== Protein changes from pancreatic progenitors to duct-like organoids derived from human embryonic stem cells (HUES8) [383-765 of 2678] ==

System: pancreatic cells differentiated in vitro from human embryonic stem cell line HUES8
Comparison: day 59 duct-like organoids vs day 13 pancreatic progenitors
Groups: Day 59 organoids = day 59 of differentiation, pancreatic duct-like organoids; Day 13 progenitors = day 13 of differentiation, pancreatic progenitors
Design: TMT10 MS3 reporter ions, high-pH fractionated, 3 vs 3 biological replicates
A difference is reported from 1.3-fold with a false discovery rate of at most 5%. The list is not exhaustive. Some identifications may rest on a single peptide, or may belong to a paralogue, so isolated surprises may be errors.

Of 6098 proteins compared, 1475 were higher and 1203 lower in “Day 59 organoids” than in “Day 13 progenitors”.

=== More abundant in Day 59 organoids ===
IL1RAP [Q9NPH3]: 2.8×, 3/3 agree; RFTN1 [Q14699]: 2.8×, 3/3 agree; B2M [P61769]: 2.8×, 3/3 agree; HSPA5 [P11021]: 2.8×, 3/3 agree; TNFAIP2 [Q03169]: 2.8×, 3/3 agree; ARHGAP27 [Q6ZUM4]: 2.8×, 3/3 agree; SULF1 [Q8IWU6]: 2.8×, 3/3 agree; CAB39L [Q9H9S4]: 2.8×, 3/3 agree; CRTC3 [Q6UUV7]: 2.8×, 3/3 agree; STOM [P27105]: 2.7×, 3/3 agree; EPS8L1 [Q8TE68]: 2.7×, 3/3 agree; OSBPL3 [Q9H4L5]: 2.7×, 3/3 agree; SPRYD4 [Q8WW59]: 2.7×, 3/3 agree.
ENDOD1 [O94919]: 2.7×, 3/3 agree; ATF3 [P18847]: 2.7×, 3/3 agree; UTS2 [O95399]: 2.7×, 3/3 agree; STAT6 [P42226]: 2.7×, 3/3 agree; ATP1B1 [P05026]: 2.7×, 3/3 agree; VAT1L [Q9HCJ6]: 2.7×, 3/3 agree; TMEM205 [Q6UW68]: 2.7×, 3/3 agree; HACD2 [Q6Y1H2]: 2.6×, 3/3 agree; CRIP2 [P52943]: 2.6×, 3/3 agree; HMGCL [P35914]: 2.6×, 3/3 agree; DNPH1 [O43598]: 2.6×, 3/3 agree; TINAGL1 [Q9GZM7]: 2.6×, 3/3 agree; TWISTNB: 2.6×, 3/3 agree.
COQ9 [O75208]: 2.6×, 3/3 agree; ERAP1 [Q9NZ08]: 2.6×, 3/3 agree; PLEC [Q15149]: 2.6×, 3/3 agree; PROCR [Q9UNN8]: 2.6×, 3/3 agree; LGALS3BP [Q08380]: 2.6×, 3/3 agree; LSR [Q86X29]: 2.5×, 3/3 agree; CROT [Q9UKG9]: 2.5×, 3/3 agree; THEM4 [Q5T1C6]: 2.5×, 3/3 agree; EPHA2 [P29317]: 2.5×, 3/3 agree; GDPD1 [Q8N9F7]: 2.5×, 3/3 agree; IRF6 [O14896]: 2.5×, 3/3 agree; TRIM25 [Q14258]: 2.5×, 3/3 agree; LAMB2 [P55268]: 2.5×, 3/3 agree.
PPIP5K1 [Q6PFW1]: 2.5×, 3/3 agree; ASS1 [P00966]: 2.5×, 3/3 agree; ITGA3 [P26006]: 2.5×, 3/3 agree; ACAT1 [P24752]: 2.5×, 3/3 agree; LAMA5 [O15230]: 2.5×, 3/3 agree; FCGRT [P55899]: 2.5×, 3/3 agree; SYVN1 [Q86TM6]: 2.5×, 3/3 agree; RRAS [P10301]: 2.5×, 3/3 agree; EML2 [O95834]: 2.5×, 3/3 agree; GNG12 [Q9UBI6]: 2.5×, 3/3 agree; VRTN [Q9H8Y1]: 2.5×, 3/3 agree; FARP2 [O94887]: 2.5×, 3/3 agree; PYURF [Q96I23]: 2.5×, 3/3 agree.
DHRS4 [Q9BTZ2]: 2.5×, 3/3 agree; GBP1 [P32455]: 2.5×, 3/3 agree; KRT7 [P08729]: 2.5×, 3/3 agree; MSRA [Q9UJ68]: 2.4×, 3/3 agree; HDHD3 [Q9BSH5]: 2.4×, 3/3 agree; TBX2 [Q13207]: 2.4×, 3/3 agree; LACE1: 2.4×, 3/3 agree; CALR [P27797]: 2.4×, 3/3 agree; TTN [Q8WZ42]: 2.4×, 3/3 agree; TMEM263 [Q8WUH6]: 2.4×, 3/3 agree; ERLIN1 [O75477]: 2.4×, 3/3 agree; SLC33A1 [O00400]: 2.4×, 3/3 agree; SFXN3 [Q9BWM7]: 2.4×, 3/3 agree.
SARG [Q9BW04]: 2.4×, 3/3 agree; ITPR3 [Q14573]: 2.4×, 3/3 agree; COQ5 [Q5HYK3]: 2.4×, 3/3 agree; SQLE [Q14534]: 2.4×, 3/3 agree; ETFB [P38117]: 2.4×, 3/3 agree; SUCLG1 [P53597]: 2.4×, 3/3 agree; CRELD2 [Q6UXH1]: 2.4×, 3/3 agree; CSTB [P04080]: 2.3×, 3/3 agree; TMEM167A [Q8TBQ9]: 2.3×, 3/3 agree; ALG5 [Q9Y673]: 2.3×, 3/3 agree; MEP1A [Q16819]: 2.3×, 3/3 agree; CYP20A1 [Q6UW02]: 2.3×, 3/3 agree; ITM2B [Q9Y287]: 2.3×, 3/3 agree.
TANK [Q92844]: 2.3×, 3/3 agree; FKBP2 [P26885]: 2.3×, 3/3 agree; MVK [Q03426]: 2.3×, 3/3 agree; SHANK2 [Q9UPX8]: 2.3×, 3/3 agree; DNAJC3 [Q13217]: 2.3×, 3/3 agree; GALT [P07902]: 2.3×, 3/3 agree; ALAD [P13716]: 2.3×, 3/3 agree; PKP3 [Q9Y446]: 2.3×, 3/3 agree; PDLIM5 [Q96HC4]: 2.3×, 3/3 agree; ISOC2 [Q96AB3]: 2.3×, 3/3 agree; PDE1C [Q14123]: 2.3×, 3/3 agree; C9orf89: 2.3×, 3/3 agree; DYNLT3 [P51808]: 2.3×, 3/3 agree.
FAHD1 [Q6P587]: 2.3×, 3/3 agree; NSDHL [Q15738]: 2.3×, 3/3 agree; SSFA2: 2.3×, 3/3 agree; DEPTOR [Q8TB45]: 2.3×, 3/3 agree; PPL [O60437]: 2.2×, 3/3 agree; HMGCS1 [Q01581]: 2.2×, 3/3 agree; HLA-A [P04439]: 2.2×, 3/3 agree; LIMA1 [Q9UHB6]: 2.2×, 3/3 agree; ITPR2 [Q14571]: 2.2×, 3/3 agree; HTATIP2 [Q9BUP3]: 2.2×, 3/3 agree; CDR2L [Q86X02]: 2.2×, 3/3 agree; HADHB [P55084]: 2.2×, 3/3 agree; PTGR2 [Q8N8N7]: 2.2×, 3/3 agree.
HEBP1 [Q9NRV9]: 2.2×, 3/3 agree; HADHA [P40939]: 2.2×, 3/3 agree; TAOK3 [Q9H2K8]: 2.2×, 3/3 agree; PCDH1 [Q08174]: 2.2×, 3/3 agree; PLCD1 [P51178]: 2.2×, 3/3 agree; FDFT1 [P37268]: 2.2×, 3/3 agree; CD46 [P15529]: 2.2×, 3/3 agree; TTC17 [Q96AE7]: 2.2×, 3/3 agree; SIL1 [Q9H173]: 2.2×, 3/3 agree; ELOVL1 [Q9BW60]: 2.2×, 3/3 agree; COBLL1 [Q53SF7]: 2.2×, 3/3 agree; SNX18 [Q96RF0]: 2.2×, 3/3 agree; EML4 [Q9HC35]: 2.2×, 3/3 agree.
CMC1 [Q7Z7K0]: 2.2×, 3/3 agree; PNPO [Q9NVS9]: 2.2×, 3/3 agree; PGPEP1 [Q9NXJ5]: 2.2×, 3/3 agree; C8orf82 [Q6P1X6]: 2.2×, 3/3 agree; GLUD1 [P00367]: 2.2×, 3/3 agree; HMGA2 [P52926]: 2.2×, 3/3 agree; YIF1A [O95070]: 2.2×, 3/3 agree; ZNF655 [Q8N720]: 2.2×, 3/3 agree; SLC27A1 [Q6PCB7]: 2.2×, 3/3 agree; IER3IP1 [Q9Y5U9]: 2.2×, 3/3 agree; HSP90B1 [P14625]: 2.2×, 3/3 agree; MYH14 [Q7Z406]: 2.2×, 3/3 agree; NCEH1 [Q6PIU2]: 2.2×, 3/3 agree.
VDAC1 [P21796]: 2.2×, 3/3 agree; TRIM21 [P19474]: 2.2×, 3/3 agree; OS9 [Q13438]: 2.2×, 3/3 agree; UQCR11 [O14957]: 2.2×, 3/3 agree; HIGD1A [Q9Y241]: 2.2×, 3/3 agree; SDHB [P21912]: 2.2×, 3/3 agree; SEL1L [Q9UBV2]: 2.2×, 3/3 agree; COA7 [Q96BR5]: 2.2×, 3/3 agree; SLC4A2 [P04920]: 2.1×, 3/3 agree; TMX2 [Q9Y320]: 2.1×, 3/3 agree; CAPG [P40121]: 2.1×, 3/3 agree; GNPDA2 [Q8TDQ7]: 2.1×, 3/3 agree; FECH [P22830]: 2.1×, 3/3 agree.
REXO2 [Q9Y3B8]: 2.1×, 3/3 agree; DHCR7 [Q9UBM7]: 2.1×, 3/3 agree; IDH3G [P51553]: 2.1×, 3/3 agree; CRAT [P43155]: 2.1×, 3/3 agree; ATP5C1: 2.1×, 3/3 agree; APOOL [Q6UXV4]: 2.1×, 3/3 agree; ERO1L: 2.1×, 3/3 agree; TES [Q9UGI8]: 2.1×, 3/3 agree; FAM3C [Q92520]: 2.1×, 3/3 agree; PGRMC2 [O15173]: 2.1×, 3/3 agree; PRR15L [Q9BU68]: 2.1×, 3/3 agree; LACTB [P83111]: 2.1×, 3/3 agree; MAPRE2 [Q15555]: 2.1×, 3/3 agree.
SYNGR2 [O43760]: 2.1×, 3/3 agree; LGALS1 [P09382]: 2.1×, 3/3 agree; MMAB [Q96EY8]: 2.1×, 3/3 agree; TXNRD2 [Q9NNW7]: 2.1×, 3/3 agree; ECSIT [Q9BQ95]: 2.1×, 3/3 agree; PRDX3 [P30048]: 2.1×, 3/3 agree; ZDHHC20 [Q5W0Z9]: 2.1×, 3/3 agree; DHRS7 [Q9Y394]: 2.1×, 3/3 agree; THBS1 [P07996]: 2.1×, 3/3 agree; LSS [P48449]: 2.1×, 3/3 agree; REEP5 [Q00765]: 2.1×, 3/3 agree; MANF [P55145]: 2.1×, 3/3 agree; SGSM3 [Q96HU1]: 2.1×, 3/3 agree.
FAM83H [Q6ZRV2]: 2.1×, 3/3 agree; DSC2 [Q02487]: 2.1×, 3/3 agree; TRADD [Q15628]: 2.1×, 3/3 agree; BDH1 [Q02338]: 2.1×, 3/3 agree; ARHGAP18 [Q8N392]: 2.1×, 3/3 agree; SLC35A2 [P78381]: 2.1×, 3/3 agree; HSPA4L [O95757]: 2.1×, 3/3 agree; BRF1 [Q92994]: 2.1×, 3/3 agree; MCCC2 [Q9HCC0]: 2.1×, 3/3 agree; C2orf72 [A6NCS6]: 2.1×, 3/3 agree; ACSS2 [Q9NR19]: 2.1×, 3/3 agree; ACAA1 [P09110]: 2.1×, 3/3 agree; UQCRC1 [P31930]: 2.1×, 3/3 agree.
CRABP1 [P29762]: 2.1×, 3/3 agree; CLIC1 [O00299]: 2.1×, 3/3 agree; SEC24D [O94855]: 2×, 3/3 agree; HSD17B12 [Q53GQ0]: 2×, 3/3 agree; TOR4A [Q9NXH8]: 2×, 3/3 agree; MCFD2 [Q8NI22]: 2×, 3/3 agree; NDUFB9 [Q9Y6M9]: 2×, 3/3 agree; DBI [P07108]: 2×, 3/3 agree; ZAK: 2×, 3/3 agree; ABHD10 [Q9NUJ1]: 2×, 3/3 agree.

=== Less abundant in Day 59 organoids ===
LIG1 [P18858]: 2.1×, 3/3 agree; CHAF1A [Q13111]: 2.1×, 3/3 agree; SH3PXD2B [A1X283]: 2.1×, 3/3 agree; MCM5 [P33992]: 2.1×, 3/3 agree; SHPRH [Q149N8]: 2.1×, 3/3 agree; HIST1H1B: 2.1×, 3/3 agree; ENAH [Q8N8S7]: 2.1×, 3/3 agree; NCAPD2 [Q15021]: 2.1×, 3/3 agree; SLC1A3 [P43003]: 2.1×, 3/3 agree; MCM7 [P33993]: 2.1×, 3/3 agree; MGEA5: 2.1×, 3/3 agree.
PSIP1 [O75475]: 2.1×, 3/3 agree; RNASEH2B [Q5TBB1]: 2.1×, 3/3 agree; PPP1R18 [Q6NYC8]: 2.1×, 3/3 agree; MCMBP [Q9BTE3]: 2.1×, 3/3 agree; NEXN [Q0ZGT2]: 2.1×, 3/3 agree; DNMT3A [Q9Y6K1]: 2.1×, 3/3 agree; NCAPG [Q9BPX3]: 2.1×, 3/3 agree; DBNDD1 [Q9H9R9]: 2.1×, 3/3 agree; CELF2 [O95319]: 2.1×, 3/3 agree; CSNK1E [P49674]: 2.1×, 3/3 agree; MEX3A [A1L020]: 2.1×, 3/3 agree.
EXTL2 [Q9UBQ6]: 2.1×, 3/3 agree; CCNA2 [P20248]: 2×, 3/3 agree; THY1 [P04216]: 2×, 3/3 agree; KIF22 [Q14807]: 2×, 3/3 agree; HMGA1 [P17096]: 2×, 3/3 agree; TPBG [Q13641]: 2×, 3/3 agree; COL2A1 [P02458]: 2×, 3/3 agree; C4orf27: 2×, 3/3 agree; TMPO: 2×, 3/3 agree; ABCD1 [P33897]: 2×, 3/3 agree; TPGS1 [Q6ZTW0]: 2×, 3/3 agree.
RNASEH2A [O75792]: 2×, 3/3 agree; KIF14 [Q15058]: 2×, 3/3 agree; TCF3 [P15923]: 2×, 3/3 agree; UBE2T [Q9NPD8]: 2×, 3/3 agree; KIF11 [P52732]: 2×, 3/3 agree; ASAP3 [Q8TDY4]: 2×, 3/3 agree; HMGB3 [O15347]: 2×, 3/3 agree; RFC1 [P35251]: 2×, 3/3 agree; DHFR [P00374]: 2×, 3/3 agree; DNAJB5 [O75953]: 2×, 3/3 agree; KIF20A [O95235]: 2×, 3/3 agree.
TCF12 [Q99081]: 2×, 3/3 agree; GGH [Q92820]: 2×, 3/3 agree; KIF18A [Q8NI77]: 2×, 3/3 agree; PCBD1 [P61457]: 2×, 3/3 agree; TOP2A [P11388]: 2×, 3/3 agree; HELLS [Q9NRZ9]: 2×, 3/3 agree; SMC4 [Q9NTJ3]: 2×, 3/3 agree; ACTC1 [P68032]: 2×, 3/3 agree; AKAP12 [Q02952]: 2×, 3/3 agree; KIFC1 [Q9BW19]: 2×, 3/3 agree; TOMM34 [Q15785]: 2×, 3/3 agree.
PALM [O75781]: 2×, 3/3 agree; MAD2L1 [Q13257]: 2×, 3/3 agree; SKA3 [Q8IX90]: 2×, 3/3 agree; SPA17 [Q15506]: 2×, 3/3 agree; HAUS4 [Q9H6D7]: 1.9×, 3/3 agree; TRIM3 [O75382]: 1.9×, 3/3 agree; STAU2 [Q9NUL3]: 1.9×, 3/3 agree; TTK [P33981]: 1.9×, 3/3 agree; CECR2 [Q9BXF3]: 1.9×, 3/3 agree; LEFTY2 [O00292]: 1.9×, 3/3 agree; MSH6 [P52701]: 1.9×, 3/3 agree.
AIDA [Q96BJ3]: 1.9×, 3/3 agree; ZCCHC17 [Q9NP64]: 1.9×, 3/3 agree; EPB41L3 [Q9Y2J2]: 1.9×, 3/3 agree; TACSTD2 [P09758]: 1.9×, 3/3 agree; BIN1 [O00499]: 1.9×, 3/3 agree; GALM [Q96C23]: 1.9×, 3/3 agree; ZNF428 [Q96B54]: 1.9×, 3/3 agree; INPP5B [P32019]: 1.9×, 3/3 agree; ROBO1 [Q9Y6N7]: 1.9×, 3/3 agree; POLI [Q9UNA4]: 1.9×, 3/3 agree; ANP32E [Q9BTT0]: 1.9×, 3/3 agree.
PDLIM3 [Q53GG5]: 1.9×, 3/3 agree; GAA [P10253]: 1.9×, 3/3 agree; DBN1 [Q16643]: 1.9×, 3/3 agree; H1FX: 1.9×, 3/3 agree; KIF1A [Q12756]: 1.9×, 3/3 agree; CBL [P22681]: 1.9×, 3/3 agree; FYTTD1 [Q96QD9]: 1.9×, 3/3 agree; BRCA1 [P38398]: 1.9×, 3/3 agree; DTNA [Q9Y4J8]: 1.9×, 3/3 agree; LLGL1 [Q15334]: 1.9×, 3/3 agree; ECE1 [P42892]: 1.9×, 3/3 agree.
FZD7 [O75084]: 1.9×, 3/3 agree; XPO5 [Q9HAV4]: 1.9×, 3/3 agree; ANGEL1 [Q9UNK9]: 1.9×, 3/3 agree; PARP1 [P09874]: 1.9×, 3/3 agree; QSER1 [Q2KHR3]: 1.9×, 3/3 agree; SRSF9 [Q13242]: 1.9×, 3/3 agree; ACSS3 [Q9H6R3]: 1.9×, 3/3 agree; SLBP [Q14493]: 1.9×, 3/3 agree; NCAPH [Q15003]: 1.9×, 3/3 agree; SALL2 [Q9Y467]: 1.9×, 3/3 agree; MAP1LC3B [Q9GZQ8]: 1.9×, 3/3 agree.
LIN28B [Q6ZN17]: 1.9×, 3/3 agree; DUT [P33316]: 1.9×, 3/3 agree; SORBS2 [O94875]: 1.9×, 3/3 agree; APPL2 [Q8NEU8]: 1.8×, 3/3 agree; ITFG3: 1.8×, 3/3 agree; CHEK1 [O14757]: 1.8×, 3/3 agree; EPHB2 [P29323]: 1.8×, 3/3 agree; CBX1 [P83916]: 1.8×, 3/3 agree; BRD3 [Q15059]: 1.8×, 3/3 agree; CCNK [O75909]: 1.8×, 3/3 agree; POLB [P06746]: 1.8×, 3/3 agree.
USP13 [Q92995]: 1.8×, 3/3 agree; MSH2 [P43246]: 1.8×, 3/3 agree; RHEB [Q15382]: 1.8×, 3/3 agree; DCLK1 [O15075]: 1.8×, 3/3 agree; RBM4B [Q9BQ04]: 1.8×, 3/3 agree; TLE1 [Q04724]: 1.8×, 3/3 agree; TOP2B [Q02880]: 1.8×, 3/3 agree; HAUS3 [Q68CZ6]: 1.8×, 3/3 agree; PKP2 [Q99959]: 1.8×, 3/3 agree; COPG2 [Q9UBF2]: 1.8×, 3/3 agree; SAAL1 [Q96ER3]: 1.8×, 3/3 agree.
SMC3 [Q9UQE7]: 1.8×, 3/3 agree; PDE7A [Q13946]: 1.8×, 3/3 agree; RNASEH2C [Q8TDP1]: 1.8×, 3/3 agree; HAUS1 [Q96CS2]: 1.8×, 3/3 agree; PLCG1 [P19174]: 1.8×, 3/3 agree; TPX2 [Q9ULW0]: 1.8×, 3/3 agree; CYB5R2 [Q6BCY4]: 1.8×, 3/3 agree; GABARAPL2 [P60520]: 1.8×, 3/3 agree; CDK14 [O94921]: 1.8×, 3/3 agree; C9orf16: 1.8×, 3/3 agree; NSMCE1 [Q8WV22]: 1.8×, 3/3 agree.
KATNAL1 [Q9BW62]: 1.8×, 3/3 agree; LIG3 [P49916]: 1.8×, 3/3 agree; ZMYM4 [Q5VZL5]: 1.8×, 3/3 agree; NCAPG2 [Q86XI2]: 1.8×, 3/3 agree; GATA4 [P43694]: 1.8×, 3/3 agree; RNF2 [Q99496]: 1.8×, 3/3 agree; BUB1B [O60566]: 1.8×, 3/3 agree; SPDL1 [Q96EA4]: 1.8×, 3/3 agree; SMC2 [O95347]: 1.8×, 3/3 agree; CLCN5 [P51795]: 1.8×, 3/3 agree; POMK [Q9H5K3]: 1.8×, 3/3 agree.
SAP30 [O75446]: 1.8×, 3/3 agree; KIAA1143 [Q96AT1]: 1.8×, 3/3 agree; GLCCI1 [Q86VQ1]: 1.8×, 3/3 agree; RFC5 [P40937]: 1.8×, 3/3 agree; SMC6 [Q96SB8]: 1.8×, 3/3 agree; PBX1 [P40424]: 1.8×, 3/3 agree; IGFBP2 [P18065]: 1.8×, 3/3 agree; GNG5 [P63218]: 1.8×, 3/3 agree; BRD7 [Q9NPI1]: 1.8×, 3/3 agree; NOL4L [Q96MY1]: 1.8×, 3/3 agree; TJP1 [Q07157]: 1.8×, 3/3 agree.
RAD54L2 [Q9Y4B4]: 1.8×, 3/3 agree; HDAC2 [Q92769]: 1.8×, 3/3 agree; PBX2 [P40425]: 1.8×, 3/3 agree; FBXO30 [Q8TB52]: 1.8×, 3/3 agree; SSBP2 [P81877]: 1.8×, 3/3 agree; PLEKHA8 [Q96JA3]: 1.8×, 3/3 agree; HAT1 [O14929]: 1.8×, 3/3 agree; GJA1 [P17302]: 1.7×, 3/3 agree; FNBP1 [Q96RU3]: 1.7×, 3/3 agree; WDHD1 [O75717]: 1.7×, 3/3 agree; SF3A2 [Q15428]: 1.7×, 3/3 agree.
CTDSPL2 [Q05D32]: 1.7×, 3/3 agree; RFC4 [P35249]: 1.7×, 3/3 agree; TNS3 [Q68CZ2]: 1.7×, 3/3 agree; MAP2K6 [P52564]: 1.7×, 3/3 agree; UNC119B [A6NIH7]: 1.7×, 3/3 agree; PINX1 [Q96BK5]: 1.7×, 3/3 agree; H2AFY2: 1.7×, 3/3 agree; ARID2 [Q68CP9]: 1.7×, 3/3 agree; CEP170 [Q5SW79]: 1.7×, 3/3 agree; ZNF219 [Q9P2Y4]: 1.7×, 3/3 agree; TYMS [P04818]: 1.7×, 3/3 agree.
ICE1 [Q9Y2F5]: 1.7×, 3/3 agree; SRP9 [P49458]: 1.7×, 3/3 agree; TMCO6 [Q96DC7]: 1.7×, 3/3 agree; PBX3 [P40426]: 1.7×, 3/3 agree; PREX1 [Q8TCU6]: 1.7×, 3/3 agree; THYN1 [Q9P016]: 1.7×, 3/3 agree; CCDC85C [A6NKD9]: 1.7×, 3/3 agree; PEA15 [Q15121]: 1.7×, 3/3 agree; MIS12 [Q9H081]: 1.7×, 3/3 agree; C11orf73: 1.7×, 3/3 agree; CCDC23: 1.7×, 3/3 agree.
UBE2L6 [O14933]: 1.7×, 3/3 agree; NAP1L1 [P55209]: 1.7×, 3/3 agree; ANLN [Q9NQW6]: 1.7×, 3/3 agree; CHD7 [Q9P2D1]: 1.7×, 3/3 agree.